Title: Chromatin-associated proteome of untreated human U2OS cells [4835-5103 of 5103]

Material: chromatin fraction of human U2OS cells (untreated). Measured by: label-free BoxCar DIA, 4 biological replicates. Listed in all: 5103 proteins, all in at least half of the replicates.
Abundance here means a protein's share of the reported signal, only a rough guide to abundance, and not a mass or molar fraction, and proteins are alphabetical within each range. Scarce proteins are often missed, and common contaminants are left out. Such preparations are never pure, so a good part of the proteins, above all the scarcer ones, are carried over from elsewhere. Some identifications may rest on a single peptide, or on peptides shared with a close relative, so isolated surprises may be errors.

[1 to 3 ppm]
{"gene": "AAR2", "accession": "Q9Y312", "annotated in": ""}
{"gene": "AARS1", "accession": "P49588", "annotated in": "cytoplasm and nucleus"}
{"gene": "ABHD6", "accession": "Q9BV23", "annotated in": "late endosome membrane and lysosome"}
{"gene": "ADARB1", "accession": "P78563", "annotated in": "nucleus and nucleolus"}
{"gene": "AFAP1L1", "accession": "Q8TED9", "annotated in": "cytoplasm and cell projection"}
{"gene": "ANKHD1", "accession": "Q8IWZ3", "annotated in": "cytoplasm"}
{"gene": "ANO6", "accession": "Q4KMQ2", "annotated in": "cell membrane"}
{"gene": "ANXA11", "accession": "P50995", "annotated in": "cytoplasm and melanosome"}
{"gene": "APLP2", "accession": "Q06481", "annotated in": "cell membrane and nucleus"}
{"gene": "ARAP3", "accession": "Q8WWN8", "annotated in": "cytoplasm and cytoskeleton"}
{"gene": "ATF6", "accession": "P18850", "annotated in": "endoplasmic reticulum and Golgi"}
{"gene": "ATG5", "accession": "Q9H1Y0", "annotated in": "cytoplasm and preautophagosomal structure membrane"}
{"gene": "ATXN7L2", "accession": "Q5T6C5", "annotated in": ""}
{"gene": "B3GAT3", "accession": "O94766", "annotated in": "Golgi"}
{"gene": "BAD", "accession": "Q92934", "annotated in": "mitochondrion and cytoplasm"}
{"gene": "BDP1", "accession": "A6H8Y1", "annotated in": "nucleus"}
{"gene": "BRAT1", "accession": "Q6PJG6", "annotated in": "nucleus and cytoplasm"}
{"gene": "BRD9", "accession": "Q9H8M2", "annotated in": "nucleus"}
{"gene": "BRIP1", "accession": "Q9BX63", "annotated in": "nucleus and cytoplasm"}
{"gene": "CARD10", "accession": "Q9BWT7", "annotated in": "cytoplasm"}
{"gene": "CASP8AP2", "accession": "Q9UKL3", "annotated in": "cytoplasm and nucleus"}
{"gene": "CCDC88A", "accession": "Q3V6T2", "annotated in": "cell membrane and cytoplasm"}
{"gene": "CDC42EP4", "accession": "Q9H3Q1", "annotated in": "endomembrane system and cytoplasm"}
{"gene": "CIAO1", "accession": "O76071", "annotated in": "cytoplasm"}
{"gene": "CNOT9", "accession": "Q92600", "annotated in": "nucleus and cytoplasm"}
{"gene": "CNTRL", "accession": "Q7Z7A1", "annotated in": "cytoplasm and cytoskeleton"}
{"gene": "COPG2/COPG1", "accession": "Q9UBF2", "annotated in": "cytoplasm and cytosol"}
{"gene": "CRAMP1", "accession": "Q96RY5", "annotated in": "nucleus"}
{"gene": "DAB2IP", "accession": "Q5VWQ8", "annotated in": "cytoplasm and cell membrane"}
{"gene": "DDI2", "accession": "Q5TDH0", "annotated in": "cytoplasm and cytosol"}
{"gene": "DDX28", "accession": "Q9NUL7", "annotated in": "nucleus and mitochondrion"}
{"gene": "DHODH", "accession": "Q02127", "annotated in": "mitochondrion"}
{"gene": "DNAAF5", "accession": "Q86Y56", "annotated in": "cytoplasm and dynein axonemal particle"}
{"gene": "DNAJB14", "accession": "Q8TBM8", "annotated in": "endoplasmic reticulum and nucleus"}
{"gene": "DUSP14", "accession": "O95147", "annotated in": ""}
{"gene": "DVL2/DVL3", "accession": "O14641", "annotated in": "cell membrane and cytoplasm"}
{"gene": "ECM1", "accession": "Q16610", "annotated in": "secreted and extracellular space"}
{"gene": "EFNB3", "accession": "Q15768", "annotated in": "membrane"}
{"gene": "EHD3", "accession": "Q9NZN3", "annotated in": "recycling endosome membrane and cell membrane"}
{"gene": "EIF2D", "accession": "P41214", "annotated in": "cytoplasm"}
{"gene": "ELAVL4/ELAVL2", "accession": "P26378", "annotated in": "cytoplasm and perikaryon"}
{"gene": "ERCC5", "accession": "P28715", "annotated in": "nucleus and chromosome"}
{"gene": "ERVK-5", "accession": "Q9HDB9", "annotated in": "cell membrane"}
{"gene": "FASTK", "accession": "Q14296", "annotated in": "mitochondrion"}
{"gene": "FBXO22", "accession": "Q8NEZ5", "annotated in": "cytoplasm and nucleus"}
{"gene": "FDPS", "accession": "P14324", "annotated in": "cytoplasm"}
{"gene": "FKBP1A", "accession": "P62942", "annotated in": "cytoplasm and cytosol"}
{"gene": "FXN", "accession": "Q16595", "annotated in": "mitochondrion and cytoplasm"}
{"gene": "FZD2", "accession": "Q14332", "annotated in": "membrane and cell membrane"}
{"gene": "GATD1", "accession": "Q8NB37", "annotated in": "secreted and early endosome"}
{"gene": "GNPAT", "accession": "O15228", "annotated in": "peroxisome"}
{"gene": "GNPNAT1", "accession": "Q96EK6", "annotated in": "Golgi and endosome membrane"}
{"gene": "GOPC", "accession": "Q9HD26", "annotated in": "cytoplasm and Golgi"}
{"gene": "GPR39", "accession": "O43194", "annotated in": "cell membrane"}
{"gene": "GTF2E1", "accession": "P29083", "annotated in": "nucleus"}
{"gene": "GUCY1B2/NPR2/GUCY2F", "accession": "O75343", "annotated in": "cytoplasm"}
{"gene": "HEATR5B", "accession": "Q9P2D3", "annotated in": "cytoplasm and perinuclear region"}
{"gene": "IL1RAP", "accession": "Q9NPH3", "annotated in": "cell membrane and secreted"}
{"gene": "INAVA", "accession": "Q3KP66", "annotated in": "nucleus and cytoplasm"}
{"gene": "ITGB1BP1", "accession": "O14713", "annotated in": "nucleus and cytoplasm"}
{"gene": "KIF17", "accession": "Q9P2E2", "annotated in": "cytoplasm and cytoskeleton"}
{"gene": "LAP3", "accession": "P28838", "annotated in": "cytoplasm"}
{"gene": "LDLR", "accession": "P01130", "annotated in": "cell membrane and membrane"}
{"gene": "LGMN", "accession": "Q99538", "annotated in": "lysosome"}
{"gene": "LIN28B", "accession": "Q6ZN17", "annotated in": "nucleus and nucleolus"}
{"gene": "LRRC1", "accession": "Q9BTT6", "annotated in": "cytoplasm and membrane"}
{"gene": "MAP9", "accession": "Q49MG5", "annotated in": "cytoplasm and cytoskeleton"}
{"gene": "MCRIP2", "accession": "Q9BUT9", "annotated in": "cytoplasm and stress granule"}
{"gene": "MEF2D", "accession": "Q14814", "annotated in": "nucleus"}
{"gene": "MIF4GD", "accession": "A9UHW6", "annotated in": "cytoplasm and nucleus"}
{"gene": "MND1", "accession": "Q9BWT6", "annotated in": "nucleus"}
{"gene": "MRFAP1", "accession": "Q9Y605", "annotated in": "nucleus and cytoplasm"}
{"gene": "MRRF", "accession": "Q96E11", "annotated in": "mitochondrion"}
{"gene": "MTO1", "accession": "Q9Y2Z2", "annotated in": "mitochondrion"}
{"gene": "NEMP1", "accession": "O14524", "annotated in": "nucleus"}
{"gene": "NPEPPS", "accession": "P55786", "annotated in": "cytoplasm and cytosol"}
{"gene": "NTN1", "accession": "O95631", "annotated in": "secreted and cytoplasm"}
{"gene": "NUDCD2", "accession": "Q8WVJ2", "annotated in": "chromosome and centromere"}
{"gene": "NUDT5", "accession": "Q9UKK9", "annotated in": "nucleus"}
{"gene": "OSGEPL1", "accession": "Q9H4B0", "annotated in": "mitochondrion"}
{"gene": "OTUB1", "accession": "Q96FW1", "annotated in": "cytoplasm"}
{"gene": "PALB2", "accession": "Q86YC2", "annotated in": "nucleus"}
{"gene": "PARL", "accession": "Q9H300", "annotated in": "mitochondrion and nucleus"}
{"gene": "PDE8A", "accession": "O60658", "annotated in": ""}
{"gene": "PEX26", "accession": "Q7Z412", "annotated in": "peroxisome"}
{"gene": "POC5", "accession": "Q8NA72", "annotated in": "cytoplasm and cytoskeleton"}
{"gene": "POU3F4", "accession": "P49335", "annotated in": "nucleus"}
{"gene": "PRDM11", "accession": "H3BSZ2", "annotated in": ""}
{"gene": "PRKAB1", "accession": "Q9Y478", "annotated in": ""}
{"gene": "PRKG1", "accession": "Q13976", "annotated in": "cytoplasm"}
{"gene": "PRR14", "accession": "Q9BWN1", "annotated in": "chromosome and nucleus"}
{"gene": "PSRC1", "accession": "Q6PGN9", "annotated in": "cytoplasm and cytoskeleton"}
{"gene": "RAI1", "accession": "Q7Z5J4", "annotated in": "cytoplasm and nucleus"}
{"gene": "RARA", "accession": "P10276", "annotated in": "nucleus and cytoplasm"}
{"gene": "RIOK2", "accession": "Q9BVS4", "annotated in": "cytoplasm"}
{"gene": "RNASEH2B", "accession": "Q5TBB1", "annotated in": "nucleus"}
{"gene": "RNF4", "accession": "P78317", "annotated in": "cytoplasm and nucleus"}
{"gene": "RPS6KA4", "accession": "O75676", "annotated in": "nucleus"}
{"gene": "SAP30BP", "accession": "Q9UHR5", "annotated in": "nucleus"}
{"gene": "SCAP", "accession": "Q12770", "annotated in": "endoplasmic reticulum and Golgi"}
{"gene": "SCN11A", "accession": "Q9UI33", "annotated in": "cell membrane"}
{"gene": "SKA3", "accession": "Q8IX90", "annotated in": "cytoplasm and cytoskeleton"}
{"gene": "SLC25A11", "accession": "Q02978", "annotated in": "mitochondrion"}
{"gene": "SOWAHC", "accession": "Q53LP3", "annotated in": ""}
{"gene": "SP4", "accession": "Q02446", "annotated in": "nucleus"}
{"gene": "SPG7", "accession": "Q9UQ90", "annotated in": "mitochondrion"}
{"gene": "SPHK2", "accession": "Q9NRA0", "annotated in": "cytoplasm and nucleus"}
{"gene": "STAM", "accession": "Q92783", "annotated in": "cytoplasm and early endosome membrane"}
{"gene": "STAM2", "accession": "O75886", "annotated in": "cytoplasm and early endosome membrane"}
{"gene": "STS", "accession": "P08842", "annotated in": "cytoplasmic vesicle and secretory vesicle"}
{"gene": "STX10", "accession": "O60499", "annotated in": "Golgi"}
{"gene": "STX12", "accession": "Q86Y82", "annotated in": "endosome membrane and Golgi"}
{"gene": "SYDE1", "accession": "Q6ZW31", "annotated in": ""}
{"gene": "TBC1D23", "accession": "Q9NUY8", "annotated in": "Golgi and cytoplasmic vesicle"}
{"gene": "TBC1D31", "accession": "Q96DN5", "annotated in": "cytoplasm and cytoskeleton"}
{"gene": "TENT4A", "accession": "Q5XG87", "annotated in": "cytoplasm and nucleus"}
{"gene": "TEX264", "accession": "Q9Y6I9", "annotated in": "endoplasmic reticulum and cytoplasmic vesicle"}
{"gene": "THAP1", "accession": "Q9NVV9", "annotated in": "nucleus and nucleoplasm"}
{"gene": "TJP3", "accession": "O95049", "annotated in": "cell membrane and cell junction"}
{"gene": "TLE3", "accession": "Q04726", "annotated in": "nucleus"}
{"gene": "TMEM120A", "accession": "Q9BXJ8", "annotated in": "cell membrane and nucleus"}
{"gene": "TNIK", "accession": "Q9UKE5", "annotated in": "nucleus and cytoplasm"}
{"gene": "TSEN15", "accession": "Q8WW01", "annotated in": "nucleus and nucleolus"}
{"gene": "TSPAN14", "accession": "Q8NG11", "annotated in": "cell membrane"}
{"gene": "TSPY26P", "accession": "Q9H489", "annotated in": ""}
{"gene": "TSPYL2", "accession": "Q9H2G4", "annotated in": "nucleus and cytoplasm"}
{"gene": "TTC7A", "accession": "Q9ULT0", "annotated in": "cytoplasm and cell membrane"}
{"gene": "TXNL4B", "accession": "Q9NX01", "annotated in": "nucleus"}
{"gene": "UBE4A", "accession": "Q14139", "annotated in": "cytoplasm"}
{"gene": "ULBP3", "accession": "Q9BZM4", "annotated in": "cell membrane"}
{"gene": "USP54", "accession": "Q70EL1", "annotated in": ""}
{"gene": "VBP1", "accession": "P61758", "annotated in": "cytoplasm and nucleus"}
{"gene": "VPS35L", "accession": "Q7Z3J2", "annotated in": "membrane and endosome"}
{"gene": "WASF3", "accession": "Q9UPY6", "annotated in": "cytoplasm and cytoskeleton"}
{"gene": "XIRP2", "accession": "A4UGR9", "annotated in": "cell junction"}
{"gene": "YBX2", "accession": "Q9Y2T7", "annotated in": "cytoplasm and nucleus"}
{"gene": "ZBED5", "accession": "Q49AG3", "annotated in": ""}
{"gene": "ZC3H7B", "accession": "Q9UGR2", "annotated in": "nucleus"}
{"gene": "ZNF276", "accession": "Q8N554", "annotated in": "nucleus and chromosome"}
{"gene": "ZNF692", "accession": "Q9BU19", "annotated in": "nucleus"}
{"gene": "ZSCAN12", "accession": "O43309", "annotated in": "nucleus"}
{"gene": "ZSCAN23", "accession": "Q3MJ62", "annotated in": "nucleus"}

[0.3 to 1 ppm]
{"gene name": "AASS", "accession": "Q9UDR5", "annotated in": "mitochondrion"}
{"gene name": "ACOT7", "accession": "O00154", "annotated in": "cytoplasm and cytosol"}
{"gene name": "ADAMTS12", "accession": "P58397", "annotated in": "secreted and extracellular space"}
{"gene name": "AKT2", "accession": "P31751", "annotated in": "cytoplasm and nucleus"}
{"gene name": "ARHGDIA", "accession": "P52565", "annotated in": "cytoplasm"}
{"gene name": "ARRB2", "accession": "P32121", "annotated in": "cytoplasm and nucleus"}
{"gene name": "ARSB", "accession": "P15848", "annotated in": "lysosome and cell surface"}
{"gene name": "ATG16L1", "accession": "Q676U5", "annotated in": "cytoplasm and preautophagosomal structure membrane"}
{"gene name": "ATL2", "accession": "Q8NHH9", "annotated in": "endoplasmic reticulum"}
{"gene name": "BICRA", "accession": "Q9NZM4", "annotated in": "nucleus"}
{"gene name": "BTBD1", "accession": "Q9H0C5", "annotated in": "cytoplasm"}
{"gene name": "C1orf174", "accession": "Q8IYL3", "annotated in": "nucleus"}
{"gene name": "CAPN15", "accession": "O75808", "annotated in": ""}
{"gene name": "CCDC137", "accession": "Q6PK04", "annotated in": "chromosome"}
{"gene name": "CDK17", "accession": "Q00537", "annotated in": ""}
{"gene name": "CECR2", "accession": "Q9BXF3", "annotated in": "nucleus"}
{"gene name": "CHMP2A", "accession": "O43633", "annotated in": "late endosome membrane and nucleus"}
{"gene name": "CNPY2", "accession": "Q9Y2B0", "annotated in": "endoplasmic reticulum"}
{"gene name": "CPD", "accession": "O75976", "annotated in": "cell membrane"}
{"gene name": "DCTN3", "accession": "O75935", "annotated in": "cytoplasm and cytoskeleton"}
{"gene name": "DCTPP1", "accession": "Q9H773", "annotated in": "mitochondrion and nucleus"}
{"gene name": "DENND4A", "accession": "Q7Z401", "annotated in": "nucleus"}
{"gene name": "DGCR6L", "accession": "Q9BY27", "annotated in": "nucleus"}
{"gene name": "DMTN", "accession": "Q08495", "annotated in": "cytoplasm and cytosol"}
{"gene name": "DMXL1", "accession": "Q9Y485", "annotated in": ""}
{"gene name": "DPP9", "accession": "Q86TI2", "annotated in": "cytoplasm and cytosol"}
{"gene name": "DUSP3", "accession": "P51452", "annotated in": "nucleus and cytoplasm"}
{"gene name": "EIF4G3", "accession": "O43432", "annotated in": ""}
{"gene name": "EXD2", "accession": "Q9NVH0", "annotated in": "mitochondrion and nucleus"}
{"gene name": "FAS", "accession": "P25445", "annotated in": "cell membrane and membrane raft"}
{"gene name": "FBXO2", "accession": "Q9UK22", "annotated in": "cytoplasm and microsome membrane"}
{"gene name": "FGF1", "accession": "P05230", "annotated in": "secreted and cytoplasm"}
{"gene name": "FNTA", "accession": "P49354", "annotated in": ""}
{"gene name": "FST", "accession": "P19883", "annotated in": "secreted and nucleus"}
{"gene name": "FTO", "accession": "Q9C0B1", "annotated in": "nucleus and cytoplasm"}
{"gene name": "G2E3", "accession": "Q7L622", "annotated in": "nucleus and nucleolus"}
{"gene name": "GARIN5B", "accession": "Q8N5Q1", "annotated in": ""}
{"gene name": "GART", "accession": "P22102", "annotated in": ""}
{"gene name": "GEMIN6", "accession": "Q8WXD5", "annotated in": "nucleus and nucleoplasm"}
{"gene name": "GMPPA", "accession": "Q96IJ6", "annotated in": "cytoplasm"}
{"gene name": "GPN1", "accession": "Q9HCN4", "annotated in": "cytoplasm and nucleus"}
{"gene name": "IBTK", "accession": "Q9P2D0", "annotated in": "cytoplasm and membrane"}
{"gene name": "IREB2", "accession": "P48200", "annotated in": "cytoplasm"}
{"gene name": "IRF8", "accession": "Q02556", "annotated in": "nucleus and cytoplasm"}
{"gene name": "LEPROT", "accession": "O15243", "annotated in": "Golgi and endosome membrane"}
{"gene name": "LOXL2", "accession": "Q9Y4K0", "annotated in": "secreted and extracellular space"}
{"gene name": "LOXL4", "accession": "Q96JB6", "annotated in": "secreted and extracellular space"}
{"gene name": "LRSAM1", "accession": "Q6UWE0", "annotated in": "cytoplasm"}
{"gene name": "MAFF", "accession": "Q9ULX9", "annotated in": "nucleus"}
{"gene name": "METTL2A", "accession": "Q96IZ6", "annotated in": "cytoplasm"}
{"gene name": "MEX3B/MEX3D", "accession": "Q6ZN04", "annotated in": "nucleus and cytoplasm"}
{"gene name": "MICOS13", "accession": "Q5XKP0", "annotated in": "mitochondrion"}
{"gene name": "MIPEP", "accession": "Q99797", "annotated in": "mitochondrion"}
{"gene name": "MON1B", "accession": "Q7L1V2", "annotated in": ""}
{"gene name": "MPDU1", "accession": "O75352", "annotated in": "membrane"}
{"gene name": "MT2A/MT1E/MT1G/…", "accession": "P02795", "annotated in": ""}
{"gene name": "NDUFS4", "accession": "O43181", "annotated in": "mitochondrion"}
{"gene name": "NNT", "accession": "Q13423", "annotated in": "mitochondrion"}
{"gene name": "PGS1", "accession": "Q32NB8", "annotated in": "mitochondrion"}
{"gene name": "PHF21A", "accession": "Q96BD5", "annotated in": "nucleus"}
{"gene name": "PHYH", "accession": "O14832", "annotated in": "peroxisome"}
{"gene name": "PIK3CD", "accession": "O00329", "annotated in": "cytoplasm"}
{"gene name": "PKMYT1", "accession": "Q99640", "annotated in": "endoplasmic reticulum and Golgi"}
{"gene name": "PMEL", "accession": "P40967", "annotated in": "endoplasmic reticulum and Golgi"}
{"gene name": "PRKAB2", "accession": "O43741", "annotated in": ""}
{"gene name": "PRPSAP1", "accession": "Q14558", "annotated in": ""}
{"gene name": "PRRC2A", "accession": "P48634", "annotated in": "cytoplasm and nucleus"}
{"gene name": "PTOV1", "accession": "Q86YD1", "annotated in": "cytoplasm and nucleus"}
{"gene name": "QRICH1", "accession": "Q2TAL8", "annotated in": "nucleus and cytoplasm"}
{"gene name": "RAB11FIP5", "accession": "Q9BXF6", "annotated in": "cytoplasm and recycling endosome membrane"}
{"gene name": "RFX5", "accession": "P48382", "annotated in": "nucleus"}
{"gene name": "RO60", "accession": "P10155", "annotated in": "cytoplasm"}
{"gene name": "RSAD1", "accession": "Q9HA92", "annotated in": "mitochondrion"}
{"gene name": "RTCA", "accession": "O00442", "annotated in": "nucleus and nucleoplasm"}
{"gene name": "RYR1", "accession": "P21817", "annotated in": "sarcoplasmic reticulum membrane"}
{"gene name": "SCEL", "accession": "O95171", "annotated in": "cytoplasm and membrane"}
{"gene name": "SELENON", "accession": "Q9NZV5", "annotated in": "endoplasmic reticulum"}
{"gene name": "SERPINE1", "accession": "P05121", "annotated in": "secreted"}
{"gene name": "SGTA", "accession": "O43765", "annotated in": "cytoplasm and nucleus"}
{"gene name": "SH3PXD2A", "accession": "Q5TCZ1", "annotated in": "cytoplasm and cell projection"}
{"gene name": "SIRT3", "accession": "Q9NTG7", "annotated in": "mitochondrion"}
{"gene name": "SLC2A3/SLC2A14", "accession": "P11169", "annotated in": "cell membrane and perikaryon"}
{"gene name": "SPART", "accession": "Q8N0X7", "annotated in": "cytoplasm and midbody"}
{"gene name": "SPOPL", "accession": "Q6IQ16", "annotated in": "nucleus"}
{"gene name": "STARD13", "accession": "Q9Y3M8", "annotated in": "cytoplasm and membrane"}
{"gene name": "STARD3NL", "accession": "O95772", "annotated in": "late endosome membrane"}
{"gene name": "SVIP", "accession": "Q8NHG7", "annotated in": "membrane and smooth endoplasmic reticulum membrane"}
{"gene name": "TACC3", "accession": "Q9Y6A5", "annotated in": "cytoplasm and cytoskeleton"}
{"gene name": "THAP4", "accession": "Q8WY91", "annotated in": "cytoplasm and nucleus"}
{"gene name": "TMEM41B", "accession": "Q5BJD5", "annotated in": "endoplasmic reticulum and endomembrane system"}
{"gene name": "TMF1", "accession": "P82094", "annotated in": "cytoplasm and nucleus"}
{"gene name": "TNFAIP3", "accession": "P21580", "annotated in": "cytoplasm and nucleus"}
{"gene name": "TRAPPC13", "accession": "A5PLN9", "annotated in": ""}
{"gene name": "TRIM41", "accession": "Q8WV44", "annotated in": "cytoplasm and nucleus"}
{"gene name": "TRIM44", "accession": "Q96DX7", "annotated in": ""}
{"gene name": "TRIML2", "accession": "Q8N7C3", "annotated in": ""}
{"gene name": "TRMT1", "accession": "Q9NXH9", "annotated in": "mitochondrion and nucleus"}
{"gene name": "TRPM4", "accession": "Q8TD43", "annotated in": "cell membrane and endoplasmic reticulum"}
{"gene name": "TSC2", "accession": "P49815", "annotated in": "lysosome and cytoplasm"}
{"gene name": "TWSG1", "accession": "Q9GZX9", "annotated in": "secreted"}
{"gene name": "TXNL1", "accession": "O43396", "annotated in": "cytoplasm and nucleus"}
{"gene name": "UBE2O", "accession": "Q9C0C9", "annotated in": "cytoplasm and nucleus"}
{"gene name": "UPP1", "accession": "Q16831", "annotated in": ""}
{"gene name": "USP45", "accession": "Q70EL2", "annotated in": "photoreceptor inner segment and cytoplasm"}
{"gene name": "VAV2", "accession": "P52735", "annotated in": ""}
{"gene name": "VKORC1L1", "accession": "Q8N0U8", "annotated in": "endoplasmic reticulum"}
{"gene name": "WDR35", "accession": "Q9P2L0", "annotated in": "cytoplasm and cytoskeleton"}
{"gene name": "YJU2B", "accession": "P13994", "annotated in": "nucleus"}
{"gene name": "ZNF511", "accession": "Q8NB15", "annotated in": "nucleus"}
{"gene name": "ZNF791", "accession": "Q3KP31", "annotated in": "nucleus"}
{"gene name": "ZSCAN5A", "accession": "Q9BUG6", "annotated in": "nucleus"}
{"gene name": "ZXDA/ZXDB", "accession": "P98168", "annotated in": "nucleus"}

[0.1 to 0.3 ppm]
{"gene name": "ACP2", "accession": "P11117", "annotated in": "lysosome"}
{"gene name": "BSDC1", "accession": "Q9NW68", "annotated in": ""}
{"gene name": "C1QTNF3", "accession": "Q9BXJ4", "annotated in": "secreted"}
{"gene name": "DUS2", "accession": "Q9NX74", "annotated in": "cytoplasm and endoplasmic reticulum"}
{"gene name": "MGAT5", "accession": "Q09328", "annotated in": "Golgi and secreted"}
{"gene name": "MMS19", "accession": "Q96T76", "annotated in": "nucleus and cytoplasm"}
{"gene name": "NAV3", "accession": "Q8IVL0", "annotated in": "nucleus"}
{"gene name": "RFX7", "accession": "Q2KHR2", "annotated in": "nucleus"}
{"gene name": "SOX12", "accession": "O15370", "annotated in": "nucleus"}
{"gene name": "SP140", "accession": "Q13342", "annotated in": "nucleus and pml body"}
{"gene name": "STARD9", "accession": "Q9P2P6", "annotated in": "cytoplasm and cytoskeleton"}
{"gene name": "TBX3", "accession": "O15119", "annotated in": "nucleus"}
{"gene name": "WAS", "accession": "P42768", "annotated in": "cytoplasm and cytoskeleton"}
{"gene name": "ZDBF2", "accession": "Q9HCK1", "annotated in": ""}
{"gene name": "ZNF417/ZNF587", "accession": "Q8TAU3", "annotated in": "nucleus"}